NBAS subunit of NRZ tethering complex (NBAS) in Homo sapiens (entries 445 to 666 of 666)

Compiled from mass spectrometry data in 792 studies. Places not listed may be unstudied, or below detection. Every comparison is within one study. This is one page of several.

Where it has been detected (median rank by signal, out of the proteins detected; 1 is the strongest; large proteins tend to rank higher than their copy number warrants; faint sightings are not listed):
- Burkitt lymphoma tumor: no. 3000 of 4900 (1 study)
- CD4+ CAR-T cells: no. 3000 of 5100 (1 study)
- myocardium: no. 3300 of 6000 (1 study)
- THP-1 cells (Homo sapiens with Semliki Forest virus): no. 3000 of 4900 (1 study)
- breast: no. 3700 of 7300 (1 study)
- SW620 cells: no. 3500 of 6800 (3 studies, 2400 to 3600)
- cultured adipocytes: no. 3300 of 6000 (1 study)
- iPS cells: no. 3600 of 7100 (2 studies, 2800 to 4500)
- pancreatic cancer cells: no. 3400 of 6300 (3 studies, 2200 to 3500)
- double-positive cells: no. 3300 of 5800 (1 study)
- WaGa cells (Homo sapiens with Merkel cell polyomavirus): no. 2800 of 4200 (1 study)
- DLD-1 cells: no. 4100 of 8900 (3 studies, 3400 to 5500)
- SEM cells: no. 3900 of 8100 (1 study)
- LNCaP cells: no. 3400 of 6300 (5 studies, 1300 to 4500)
- KM12SM cells: no. 3600 of 6700 (1 study)
- CD8+ CAR-T cells: no. 3500 of 6400 (1 study)
- HAP1 cells: no. 3700 of 7100 (10 studies, middle half 2800 to 4100)
- carotid atherosclerotic plaque: no. 2900 of 4400 (1 study)
- neurons: no. 3400 of 5800 (1 study)
- pelvis bone marrow: no. 3300 of 5500 (1 study)
- diffuse intrinsic pontine glioma cells: no. 2800 of 4100 (1 study)
- left ventricle: no. 3300 of 5600 (4 studies, 2300 to 3800)
- germinal vesicle oocytes: no. 3500 of 6000 (1 study)
- temporal cortex: no. 3300 of 5300 (1 study)
- aortic smooth muscle cells: no. 3200 of 5300 (1 study)
- iPSC-derived cardiomyocytes: no. 3500 of 6200 (5 studies, 1900 to 3700)
- H441 cells: no. 3900 of 7600 (3 studies, 2000 to 4100)
- SNU-C5 cells (Homo sapiens with Escherichia coli): no. 4300 of 9100 (1 study)
- heart: no. 3000 of 4400 (1 study)
- N/TERT keratinocytes: no. 3100 of 4700 (1 study)
- KM12C cells: no. 3700 of 6800 (1 study)
- OVCAR-8 cells: no. 3600 of 6300 (2 studies, 3100 to 4100)
- HPAF-II cells: no. 3200 of 4900 (1 study)
- HEL cells: no. 3400 of 5500 (1 study)
- SK-OV-3 cells: no. 3200 of 4800 (1 study)
- OE33 cells: no. 3400 of 5500 (1 study)
- ovarian carcinoma: no. 3000 of 4400 (1 study)
- Huh1 cells: no. 3500 of 5900 (2 studies, 2400 to 4600)
- LPS141 cells: no. 3700 of 6600 (1 study)
- HPNE cells: no. 3200 of 4900 (1 study)
- 143B cells: no. 3100 of 4500 (1 study)
- stem cell-derived islets: no. 3200 of 4700 (1 study)
- HCCLM3 cells: no. 3600 of 5800 (1 study)
- stem cell-derived cerebral organoids: no. 3500 of 5600 (1 study)
- SNU-C5 cells: no. 4200 of 8000 (1 study)
- SKOV3-IP1 cells: no. 3700 of 6300 (1 study)
- coronary artery endothelial cells: no. 3300 of 4800 (1 study)
- jejunal enterocytes: no. 3700 of 6200 (1 study)
- SK-MEL-2 cells: no. 3800 of 6600 (1 study)
- melanoma: no. 4100 of 7400 (2 studies, 2900 to 5200)
- OPM-2 cells: no. 4300 of 8100 (1 study)
- ERα-CALUX cells: no. 3300 of 4700 (1 study)
- AC16 cells: no. 3900 of 6500 (2 studies, 3500 to 4200)
- cerebral cortex: no. 3600 of 5600 (3 studies, 2500 to 4700)
- OVSAHO cells: no. 3400 of 5000 (1 study)
- DU145 cells: no. 3800 of 6200 (2 studies, 3200 to 4400)
- LX-2 cells: no. 4100 of 7300 (2 studies, 3300 to 5000)
- leukemic stem/progenitor cells: no. 4300 of 7800 (1 study)
- left atrium: no. 3500 of 5300 (1 study)
- KURAMOCHI cells: no. 3500 of 5100 (1 study)
- T-REx-293 cells: no. 4700 of 8900 (1 study)
- thoracic aorta: no. 4200 of 6800 (1 study)
- mobilized peripheral blood CD34+ cells: no. 4600 of 8300 (1 study)
- IMR-90 cells: no. 4400 of 7500 (1 study)
- lymphoma cell lines: no. 4900 of 9100 (1 study)
- Flp-In 293 cells: no. 4500 of 7700 (1 study)
- MD55A3 cells: no. 4600 of 7700 (1 study)
- EBC-1 cells: no. 4400 of 7100 (1 study)
- MelJuSo cells: no. 4300 of 6700 (1 study)
- hippocampal graft (Homo sapiens with Mus musculus): no. 4700 of 7600 (1 study)
- RCC4 cells: no. 4400 of 6300 (1 study)
- jejunal mucosa: no. 4400 of 6400 (1 study)
- microglia: no. 4700 of 7200 (1 study)
- HEK293 Flp-In cells: no. 5300 of 8400 (1 study)

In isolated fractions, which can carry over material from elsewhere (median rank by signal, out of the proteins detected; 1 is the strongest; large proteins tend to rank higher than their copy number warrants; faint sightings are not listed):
- HEK293T cells, REEP5-positive ER membrane vesicles: no. 51 of 3700 (1 study)
- retinal pigment epithelium, mitochondria-enriched fraction: no. 170 of 4100 (1 study)
- PC-3 cells, membranes: no. 260 of 4600 (1 study)
- HEK293T cells, microsomes: no. 350 of 6400 (1 study)
- HEK293T cells, SEC61b-positive ER membrane vesicles: no. 180 of 1700 (1 study)
- fibroblasts, organelles: no. 410 of 6700 (1 study)
- fibroblasts, organelles (Homo sapiens with Murine respirovirus): no. 460 of 6700 (1 study)
- angular gyrus, sarkosyl-insoluble fraction: no. 490 of 7500 (1 study)
- plasma cells, cell surface: no. 350 of 3500 (1 study)
- metastatic melanoma tissue, extracellular vesicles: no. 520 of 6000 (1 study)
- U2OS cells, mitochondria: no. 360 of 2100 (1 study)
- IMR-5 cells, plasma membrane: no. 580 of 4500 (1 study)
- fibroblasts, nucleus (Homo sapiens with Murine respirovirus): no. 800 of 6600 (1 study)
- fibroblasts, nucleus: no. 810 of 6600 (1 study)
- K562 cells, NP-40-soluble fraction: no. 800 of 5400 (1 study)
- K562 cells, mitochondria: no. 610 of 3100 (1 study)
- adipocytes, mitochondria: no. 520 of 2000 (1 study)
- Huh7 cells, cytoplasm: no. 880 of 5700 (1 study)
- THP-1 macrophages, lipid droplets: no. 460 of 1600 (1 study)
- AMO-1 cells, cell surface: no. 600 of 2600 (1 study)
- SHEP21N cells, membranes: no. 680 of 3200 (1 study)
- lung adenocarcinoma cell lines, membranes: no. 630 of 2200 (1 study)
- ARH-77 cells, cell surface: no. 680 of 2500 (1 study)
- K562 cells, lysosomal insoluble fraction: no. 840 of 3600 (1 study)
- fetal cortex cerebroids, insoluble extracellular matrix fraction: no. 730 of 2500 (1 study)
- L363 cells, cell surface: no. 840 of 3000 (1 study)
- RPMI 8226 cells, cell surface: no. 910 of 3400 (1 study)
- cerebral cortex, synaptoneurosomes: no. 1200 of 5400 (1 study)
- HCT116 cells, nucleus: no. 1200 of 4700 (1 study)
- liver, microsomes: no. 1100 of 3800 (1 study)
- spinal cord, synaptoneurosomes: no. 1600 of 5500 (1 study)
- IMR-90 cells, insoluble fraction: no. 2000 of 7300 (1 study)
- engineered vascular tissue, ECM-enriched extract (guanidine): no. 2100 of 7800 (1 study)
- A549 cells, early endosomes (Homo sapiens with Influenza A virus): no. 2000 of 7400 (1 study)
- engineered vascular tissue, soluble extract: no. 2200 of 8100 (1 study)

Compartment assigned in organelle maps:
- endoplasmic reticulum: U2OS cells, liver, HEK293 cells, iNeurons, CFBE41o- cells, A549 cells

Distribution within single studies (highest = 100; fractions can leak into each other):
- HCC1419 cells 100, MDA-MB-157 cells 77, BT-20 cells 69, CAL-51 cells 66, down to SUM149PT cells 45
- foreskin fibroblasts 100, embryoid bodies 55, induced pluripotent stem cells 46
- foreskin fibroblasts 100, embryoid bodies 69, embryonic stem cells 58
- EBV B lymphoblastoid cells cell surface 100, TOM-1 cells cell surface 72, RS4;11 cells cell surface 71, BV-173 cells cell surface 61, down to SEM cells cell surface 28
- ME-1 cells 100, HEL92.1.7 cells 73, HL-60 cells 70, Kasumi-1 cells 60, down to ML-2 cells 32
- SK-MEL-3 cells 100, G-361 cells 97, SK-MEL-1 cells 92, SH-4 cells 71, down to A375 cells 34
- BE-13 cells 100, PEER cells 93, CCRF-CEM cells 73, MOLT-14 cells 68, down to P30-OHKUBO cells 43
- fractions of trophectoderm stem cells: nanovesicles 100, whole 30
- Jurkat cells 100, CAL-33 cells 49, SK-N-AS cells 49, HEK293T cells 38
- RPE1 cells 100, HCT116 cells 65, U2OS cells 61, HEK293T cells 55
- K562 cells 100, Jurkat cells 87, NCI-H2030 cells 66, SK-MEL-147 cells 62, down to MCF7 cells 39
- Panc 10.05 cells 100, AsPC-1 cells 96, HPAC cells 57, PANC-1 cells 56, down to MIA PaCa-2 cells 52
- MOLM-16 cells 100, K562 cells 84, NOMO-1 cells 41
- fractions of HEK293T cells: REEP5-positive ER membrane vesicles 100, microsomes 13, whole 5
- fractions of HEK293T cells: SEC61b-positive ER membrane vesicles 100, microsomes 17, whole 7

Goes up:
- human 1BR3-hTERT immortalized fibroblasts | 6 Gy irradiation (48 h) vs untreated, in PBRM1 knockout cells | 1.4× (n=2)
- human 22Rv1 prostate cancer cells vs human RWPE-1 benign prostate epithelial cells | 22Rv1 prostate cancer cells vs benign RWPE-1 cells, both in MEM | 1.6× (n=3)
- extracellular vesicles isolated from the interstitium of human colon tissue | colon tumour vs non-tumour mucosa | 1.8× (n=10)
- 10-week cortical organoids differentiated from human induced pluripotent stem cells vs human induced pluripotent stem cells (UCLiOO017-A-1 line) | cortical organoids (BrainPhys medium) vs undifferentiated iPSCs | 1.5× (n=3)
- human neocortex-derived neuroepithelial stem cell cultures | 60 days of differentiation vs undifferentiated stem cells | 2.6× (n=3)
- human HEK293 cells | MRPS27 knockout vs wild type | 1.6× (n=4)
- human HEK293 cells | MRPS31 knockout vs wild type | 2.1× (n=4)
- human HEK293T cells | TIMMDC1 knockout vs wild type | 1.5× (n=3)
- NP-40-soluble fraction of human IMR90 lung fibroblasts | replicative senescent vs proliferative, both ATP-supplemented | 1.7× (n=4)
- induced hepatocytes differentiated from human iPSCs in culture vs human induced pluripotent stem cells | induced hepatocytes vs iPSCs, both control | 1.6× (n=5)
- human hiPSC-derived Ngn2-induced neurons vs human hiPSCs | Ngn2-induced neurons (18 days) vs hiPSCs | 2.9× (n=2)
- H9 human embryonic stem cells differentiating into induced neurons by NGN2 induction | day 8 vs day 0 of neuronal differentiation | 1.4× (n=2)
- H9 human embryonic stem cells differentiating into induced neurons by NGN2 induction | day 10 vs day 0 of neuronal differentiation | 1.4× (n=2)
- H9 human embryonic stem cells differentiating into induced neurons by NGN2 induction | day 12 vs day 0 of neuronal differentiation | 1.3× (n=2)
- day-12 induced neurons derived from human H9 embryonic stem cells | ATG12 knockout vs wild type | 1.3× (n=3)
- human iPSC-derived NGN2-induced glial-free excitatory neurons (igNeurons) differentiated from iPSCs | day 40 neurons vs undifferentiated iPSCs | 1.7× (n=3)
- human H9 embryonic stem cell-derived induced neurons at day 20 of differentiation | ATG12 knockout vs wild type | 1.5× (n=4)
- human iPSC-derived cells carrying doxycycline-inducible NGN2, cultured feeder-free | day 14 of neuronal induction vs undifferentiated iPSCs | 1.6× (n=3)
- human iPSC-derived cardiomyocytes | day 60 vs day 5 of maturation, cTnC D65A mutant | 2.5× (n=3)
- human KOLF2.1J iPSCs differentiated into neurons in culture | day 7 of neuronal differentiation vs undifferentiated iPSCs | 1.8× (n=5)
- human NGN3-inducible iPSC-derived neurons (NGN3m line) differentiated in culture | day 5 vs day 0 of doxycycline-induced NGN3 differentiation | 1.7× (n=3)
- human Ff-I01 iPSCs differentiated into hepatocyte-like cells in 2D culture | day 11 of differentiation vs day 0 iPSCs | 1.4× (n=3)
- human Ff-I01 iPSCs differentiated into hepatocyte-like cells in 2D culture | day 13 of differentiation vs day 0 iPSCs | 1.9× (n=3)
- human Ff-I01 iPSCs differentiated into hepatocyte-like cells in 2D culture | day 17 of differentiation vs day 0 iPSCs | 2.6× (n=2)
- human Ff-I01 iPSCs differentiated into hepatocyte-like cells in 2D culture | day 21 of differentiation vs day 0 iPSCs | 2.1× (n=3)
- immortalized human KM155C25 skeletal muscle satellite cells | differentiation day 3 (72 h) vs proliferating myoblasts (day -1) | 1.4× (n=3)
- immortalized human KM155C25 skeletal muscle satellite cells | differentiation day 4 (96 h) vs proliferating myoblasts (day -1) | 1.5× (n=3)
- fresh-frozen tumour tissue from patients with liver or bile duct cancers | hepatocellular carcinoma vs intrahepatic cholangiocarcinoma on normal liver | 2× (n=6)
- human LNCaP cells | compound T (48 h) vs DMSO | 1.6× (n=3)
- human MCF10A cells | TGF-β1 (10 days) vs untreated | 1.3× (n=2)
- human MCF7 breast cancer cells | STARD7 shRNA knockdown vs control shRNA | 1.6× (n=3)
- human MDA-MB-231 triple-negative breast cancer cells | radioresistant vs parental (radiosensitive) | 1.5× (n=3)
- human PC3 prostate cancer cells vs human RWPE-1 benign prostate epithelial cells | PC3 prostate cancer cells vs benign RWPE-1 cells, both in MEM | 2.6× (n=3)
- human ReNcell neural stem cells differentiated into neurons | day 8 vs day 0 of neuronal induction, 2D culture | 1.3× (n=2)
- human ReNcell neural stem cells differentiated into neurons | day 18 vs day 0 of neuronal induction, 2D culture | 1.4× (n=2)
- human ReNcell neural stem cells differentiated into neurons | day 18 vs day 0 of neuronal induction, 3D culture | 1.5× (n=2)
- human SH-SY5Y neuroblastoma cells | retinoic acid (7 days) vs vehicle | 3.9× (n=3)
- human SH-SY5Y neuroblastoma cells | differentiated vs undifferentiated, wild type | 1.8× (n=3)
- PMA-differentiated human THP-1 macrophages | MVA infection (12 h) vs mock-infected (12 h) | 1.3× (n=2)

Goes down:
- human A549 lung adenocarcinoma cells | dexamethasone (1 µM, 48 h) vs untreated | 2.2× (n=4)
- primary B cells isolated from human peripheral blood and cultured | EBV infection (4 days) vs uninfected | 1.5× (n=3)
- primary B cells isolated from human peripheral blood and cultured | EBV infection (7 days) vs uninfected | 1.4× (n=3)
- cultured human cells (FamC set) | Torin vs DMSO | 1.3× (n=4)
- microdissected parenchymal regions of pancreas from pancreatic ductal adenocarcinoma patients | neoplastic parenchyma vs histologically healthy acinar parenchyma | 2.1× (n=9)
- human HCT116 cells | indisulam (24 h) vs DMSO | 1.6× (n=6)
- immature hepatocytes (day 16 of differentiation) derived from human embryonic stem cells | HNF4A DNA-binding domain deletion vs wild type, at day 16 | 1.7× (n=4)
- human HT-29 colorectal adenocarcinoma cells | 25 µM mitragynine (24 h) vs DMSO vehicle | 1.6× (n=5)
- human K029A melanoma cells | chronic BRAF-inhibitor resistant vs parental, both DMSO-treated | 1.4× (n=3)
- membrane proteins from human lung adenocarcinoma cell lines | CL1-5 cell line vs CL1-0 cell line | 1.8× (n=3)
- chromatin-enriched fraction of human H9 naive pluripotent stem cells | DNMT3L knockout vs wild type | 2× (n=3)
- formalin-fixed paraffin-embedded pancreas tissue from people | acinar cell carcinoma vs normal | 1.9× (n=9)
- formalin-fixed paraffin-embedded pancreas tissue from people | pancreatoblastoma vs normal | 1.8× (n=9)
- formalin-fixed paraffin-embedded pancreas tissue from people | pancreatic ductal adenocarcinoma vs normal | 1.8× (n=9)
- human SEM B-cell acute lymphoblastic leukemia cells carrying an auxin-inducible degron on CTCF | CTCF degradation by IAA (48 h) vs untreated | 1.5× (n=3)
- chromatin fraction of human U2OS cells | H2O2 (60 min) vs untreated | 3.5× (n=4)

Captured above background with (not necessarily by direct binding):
- GFP-nanobody pull-downs from human endothelial cells expressing mEGFP-tagged proteins | mEGFP-STXBP5 VAMP-like domain pull-down vs mEGFP alone | quantified only in VLD pull-down (n=3)
- immunoprecipitates from DSP-crosslinked human HCT116 cells | anti-PDZD8 immunoprecipitation vs no-antibody control | quantified only in PDZD8 IP (n=3)
- immunoprecipitates from DSP-crosslinked human HCT116 cells | anti-Protrudin immunoprecipitation vs no-antibody control | quantified only in Protrudin IP (n=3)
- Sec61b pull-downs from human HEK293 cells | wild-type Sec61b pull-down vs control pull-down | quantified only in Sec61b WT (n=2)
- Sec61b pull-downs from human HEK293 cells | wild-type Sec61b pull-down with ER stress-inducing drug vs control pull-down | quantified only in Sec61b WT + drug (n=2)
- streptavidin pull-downs of biotinylated proteins from human T-REx Flp-In HEK293 cells expressing Flag-miniTurbo | miniTurbo-NEDD4-1 proximity labeling vs miniTurbo alone | 5.2× (n=2)
- anti-GFP BiCAP pull-downs from human HEK293T cells co-expressing V1 and V2 constructs | FAM134B BiCAP pull-down vs control vector pull-down, both with Torin 1 | quantified only in FAM134B Torin (n=3)
- anti-FLAG pull-downs from human HEK293T cells co-expressing PLD3 and FICD | PLD3-FLAG pull-down vs untagged PLD3 control | quantified only in PLD3-FLAG bait (n=3)
- human HEK293T cells expressing EMC3-mScarlet epitope-tag constructs | ER-tag anti-HA IP vs control-tag IP | 190× (n=3)
- streptavidin pull-downs of biotinylated proteins from human HMC-1.2 mast cell leukemia cells expressing IRE1α-TurboID vs streptavidin pull-downs of biotinylated proteins from human HMC-1.2 mast cell leukemia cells expressing V5-TurboID | IRE1α-TurboID vs V5-TurboID control, both with DMSO | quantified only in IRE1a DMSO (n=3)
- streptavidin pull-downs of biotinylated proteins from human HMC-1.2 mast cell leukemia cells expressing IRE1α-TurboID vs streptavidin pull-downs of biotinylated proteins from human HMC-1.2 mast cell leukemia cells expressing V5-TurboID | IRE1α-TurboID vs V5-TurboID control, both with tunicamycin | 3.2× (n=3)
- streptavidin pull-downs of biotinylated proteins from human HMC-1.2 mast cell leukemia cells expressing IRE1β-TurboID vs streptavidin pull-downs of biotinylated proteins from human HMC-1.2 mast cell leukemia cells expressing V5-TurboID | IRE1β-TurboID vs V5-TurboID control, both with DMSO | quantified only in IRE1b DMSO (n=3)
- streptavidin pull-downs of biotinylated proteins from human HMC-1.2 mast cell leukemia cells expressing IRE1β-TurboID vs streptavidin pull-downs of biotinylated proteins from human HMC-1.2 mast cell leukemia cells expressing V5-TurboID | IRE1β-TurboID vs V5-TurboID control, both with tunicamycin | 2.4× (n=3)
- anti-His magnetic bead pull-downs from lysates of human Huh7 cells | His-VHHp62 pull-down vs beads without VHHp62 | 3.7× (n=3)
- GFP-Trap pull-downs from lentivirally transduced human HUVECs | mEGFP-SEC22B pull-down vs mEGFP alone pull-down | 97× (n=3)
- anti-GFP pull-downs from human MCF-7 cells overexpressing GFP-tagged proteins vs anti-GFP pull-downs from human MCF-7 cells overexpressing GFP | GFP-TSPN6 pull-down vs GFP alone | quantified only in GFP-TSPN6 (n=4)
- streptavidin pull-downs of biotinylated proteins from human MRC-5/hTERT lung fibroblasts expressing TurboID fusions | IFNAR2-TurboID vs Lyn11-GFP-TurboID, both with IFN-α2 for 20 min | quantified only in IFNAR2 20 min (n=3)
- anti-GFP nanobody pull-downs from nuclear extracts of human U2OS cells | YFP-PML pull-down vs wild-type control pull-down, both treated with 1 uM arsenic for 2 h | 2.7× (n=4)
- APEX2 proximity-labelling streptavidin pull-downs from human U2OS Flp-In T-REx cells expressing mitochondria-anchored FRB-FIS1 | APEX2-ULK1-K46I vs APEX2 alone, both tethered to mitochondria | 3.4× (n=3)

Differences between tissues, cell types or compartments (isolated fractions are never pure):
- washed milk fat globules from human breast milk | milk fat globule membrane fraction vs intact milk fat globules | 8.6× higher (n=12)
- Homo sapiens | cancer-associated fibroblasts vs cancer cell lines | 2× higher (n=3)
- Homo sapiens CD4+ T cells | membrane/organelle fraction vs cytosol, resting cells | 4× higher (n=3)
- cortical brain tissue of healthy adult humans | isolated cerebral vessels vs bulk cortical tissue | 3.2× higher (n=4)
- Homo sapiens | fibroblasts vs iPSCs | 2.2× higher (n=3)
- Homo sapiens | foreskin fibroblasts vs H9 embryonic stem cells | 1.5× higher (n=3)
- Homo sapiens | foreskin fibroblasts vs HS980 embryonic stem cells | 1.7× higher (n=3)
- Homo sapiens HBMEC/ciB cells | plasma membrane vs crude membrane in HBMEC/ciB cells | 1.9× lower (n=3)
- human HEK293T cells expressing cleavable epitope-tagged REEP5 | microsomes vs cell lysate | 2.4× higher (n=3)
- human HEK293T cells expressing cleavable epitope-tagged SEC61b | microsomes vs cell lysate | 2.1× higher (n=3)
- Homo sapiens | HepG2 cells vs PH5CH hepatocytes | 2.9× higher (n=3)
- Homo sapiens | HLE cells vs PH5CH hepatocytes | 2.1× higher (n=3)
- sorted cells of the IDH1-mutant astrocytoma-derived line LGG275 after growth factor withdrawal | CD44-negative GLAST-negative oligodendrocyte-like cells vs CD44-positive GLAST-positive astrocyte-like cells | 1.5× lower (n=3)
- human neural stem cells | nucleus vs cytosol | 1.6× lower (n=4)
- Homo sapiens trophectoderm stem cells | extruded nanovesicles vs whole cell lysate | 2.8× higher (n=5)

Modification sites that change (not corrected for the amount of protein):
- K1908 acetylation (A2RRP1): human JJN3 multiple myeloma cells | KANSL2 knockout vs wild type | 1.5× lower (n=4)
- S1937 phosphorylation (A2RRP1): human retinal pigment epithelial cells | okadaic acid vs untreated | 1.4× higher (n=3)
- S473 phosphorylation (A2RRP1): human foreskin fibroblast HFF-1 cells | monkeypox virus infection (24 h) vs mock | quantified only in mock 24 h (n=5)
- S473 phosphorylation (A2RRP1): human RPE-1 retinal pigment epithelial cells | DYRK1A(WT)-SFB overexpression vs parental | 1.7× higher (n=4)
- S473 phosphorylation (A2RRP1): human RPE-1 retinal pigment epithelial cells | kinase-dead DYRK1A(K188R)-SFB vs wild-type DYRK1A-SFB overexpression | 1.6× lower (n=4)
- S473 phosphorylation (A2RRP1): differentiated human SGBS adipocytes at day 12 vs human SGBS preadipocytes | differentiated adipocytes (solvent) vs preadipocytes | 4.3× lower (n=4)
- S473 phosphorylation (A2RRP1): human SW-480 colorectal adenocarcinoma cells | LB-100 (4 µM, 12 h) vs untreated | 1.7× lower (n=4)
- S475 phosphorylation (A2RRP1): human SW-480 colorectal adenocarcinoma cells | LB-100 (4 µM, 12 h) vs untreated | 1.8× lower (n=4)